Caenorhabditis elegans cth-2 – Putative cystathionine gamma-lyase 2

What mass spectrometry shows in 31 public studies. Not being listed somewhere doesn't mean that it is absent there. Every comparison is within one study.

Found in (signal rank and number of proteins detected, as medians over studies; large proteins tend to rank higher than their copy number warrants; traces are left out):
larva [no. 440 of 3300 (1 study)]
gravid adult [no. 490 of 3400 (1 study)]
whole worm [no. 350 of 1400 (1 study)]
whole body [no. 660 of 4900 (10 studies, middle half 470 to 760)]
whole organism [no. 650 of 4500 (5 studies, 490 to 1500)]
adult worm [no. 450 of 2100 (1 study)]
whole animal [no. 660 of 4300 (5 studies, 200 to 900)]
young adult [no. 720 of 4900 (3 studies, 250 to 1200)]
L4 larva [no. 740 of 3800 (2 studies, 330 to 1200)]
germline [no. 490 of 720 (1 study)]
gonad [no. 1000 of 2500 (1 study)]
intestine [no. 1200 of 2100 (1 study)]

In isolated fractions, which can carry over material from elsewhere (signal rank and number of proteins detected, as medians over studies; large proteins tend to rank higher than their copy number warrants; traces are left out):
whole animal, insoluble fraction [no. 400 of 3900 (1 study)]
whole animal, polysomes [no. 720 of 2900 (1 study)]

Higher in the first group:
adult day 5 vs adult day 1 — single whole adult Caenorhabditis elegans worms — 2.7x (n=11)
L3 larvae (exiting dauer) vs dauer larvae — whole daf-2(e1370) mutant Caenorhabditis elegans larvae — 62x (n=3)
day 5 vs day 1 of adulthood, wild type — whole adult C. elegans worms — 1.5x (n=4)
tif-1A RNAi vs control RNAi at adult day 12 — whole adult Caenorhabditis elegans worms fed E. coli HT115 — 1.9x (n=5)
Pseudomonas aeruginosa PA14 infection vs E. coli OP50 in wild-type worms — whole adult Caenorhabditis elegans wild-type N2 worms — 3.7x (n=5)
Pseudomonas aeruginosa PA14 infection vs E. coli OP50 in npr-8 mutant worms — whole adult Caenorhabditis elegans npr-8 mutant worms — 4.5x (n=5)
D76N β2-microglobulin expression vs control strain — whole day-5 adult Caenorhabditis elegans (smg-1 background strain PD8120) grown at 25°C — 2.4x (n=3)

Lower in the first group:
adult day 10 vs adult day 5 — single whole adult Caenorhabditis elegans worms — 3.1x (n=10)
day 6 vs day 0, wild type — insoluble protein aggregates from Caenorhabditis elegans — 1.7x (n=3)
daf-2(e1370) vs wild type, both at day 15 of adulthood — whole adult C. elegans worms — 1.7x (n=4)
ncl-1 RNAi vs control RNAi at adult day 2 — whole adult Caenorhabditis elegans worms fed E. coli HT115 — 2x (n=5)
ncl-1 RNAi vs control RNAi at adult day 6 — whole adult Caenorhabditis elegans worms fed E. coli HT115 — 1.6x (n=5)
adult day 12 vs adult day 2, both control RNAi — whole adult Caenorhabditis elegans worms fed E. coli HT115 — 4.8x (n=5)
cisplatin (300 ug/ml, 6 h) vs untreated, in sek-1 mutants — 1-day-old adult Caenorhabditis elegans sek-1 mutant worms — 1.4x (n=4)